Title: CKI1 Choline kinase in Saccharomyces cerevisiae [P20485]

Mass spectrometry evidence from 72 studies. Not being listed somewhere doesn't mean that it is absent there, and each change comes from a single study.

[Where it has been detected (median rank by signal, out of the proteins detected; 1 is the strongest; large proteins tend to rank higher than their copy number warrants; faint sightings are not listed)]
meiotic cells | #860 of 2600 (1 study)
cultured cells | #1200 of 3300 (66 studies, middle half 950 to 1500)
colonies | #1200 of 2500 (1 study)

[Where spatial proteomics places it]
cytosol | yeast cells

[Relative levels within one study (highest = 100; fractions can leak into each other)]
fractions of cultured cells: whole 100, ER membranes, Rtn1 immunoisolation 64, carbonate-washed membranes 61, crude membranes 40
fractions of cultured cells: cytosol 100, 3,000 g pellet 26, 1,000 g pellet 23, 12,000 g pellet 22, down to 78,000 g pellet 10

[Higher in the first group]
Zeocin vs untreated, in wild-type cells — chromatin fraction of alpha-factor G1-arrested Saccharomyces cerevisiae cells — 1.3-fold (n=3)
42 °C for 60 min vs 25 °C, wild type — Saccharomyces cerevisiae cells — 3.4-fold (n=3)
42 °C for 60 min vs 25 °C, Hsf1-depleted Msn2/4-deleted cells — Saccharomyces cerevisiae cells — 3.3-fold (n=3)
37 °C for 60 min vs 25 °C, Hsf1-depleted Msn2/4-deleted cells — Saccharomyces cerevisiae cells — 3.5-fold (n=3)
Hsf1 depletion with Msn2/Msn4 deletion vs wild type, at 37 °C for 60 min — Saccharomyces cerevisiae cells — 3.8-fold (n=3); this study has 4 more such comparisons
UPF3 deletion vs wild type — Saccharomyces cerevisiae cells — 1.6-fold (n=4)

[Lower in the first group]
46 °C for 10 min vs 25 °C — soluble fraction of Saccharomyces cerevisiae cultures — 8.8-fold (n=3)
46 °C for 30 min vs 25 °C — soluble fraction of Saccharomyces cerevisiae cultures — 12-fold (n=3)
spe1 deletion vs wild type, both under 6 h nitrogen starvation — Saccharomyces cerevisiae BY4741 yeast cells — 1.5-fold (n=4)

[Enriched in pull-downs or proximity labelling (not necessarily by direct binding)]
Mcm4-GFP pull-down vs untagged control, both with MMS — GFP-trap pull-downs from Saccharomyces cerevisiae W303 cells — 4-fold (n=3)

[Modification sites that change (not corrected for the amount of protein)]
S14 phosphorylation (P20485): PKA inhibitor vs untreated, in exponential growth — Saccharomyces cerevisiae cells grown in SD medium — 3-fold lower (n=3)
S14 phosphorylation (P20485): 8 days of starvation vs exponential growth, both untreated — Saccharomyces cerevisiae cells grown in SD medium — 4.5-fold lower (n=3)
S14 phosphorylation (P20485): heat shock vs exponential growth, both untreated — Saccharomyces cerevisiae cells grown in SD medium — 6.7-fold lower (n=3)
S45 phosphorylation (P20485): rim15 deletion vs wild type, both treated with rapamycin for 1 h — Saccharomyces cerevisiae cells grown in synthetic dextrose complete medium — 2.6-fold higher (n=3)
S45 phosphorylation (P20485): rapamycin for 1 h vs untreated, in npr1 deletion cells — Saccharomyces cerevisiae cells grown in synthetic dextrose complete medium — 1.6-fold lower (n=3)
S45 phosphorylation (P20485): starvation vs exponential growth — Saccharomyces cerevisiae BY4741 cells — 3.4-fold higher (n=2)
S85 phosphorylation (P20485): starvation vs exponential growth — Saccharomyces cerevisiae BY4741 cells — 3.4-fold higher (n=2)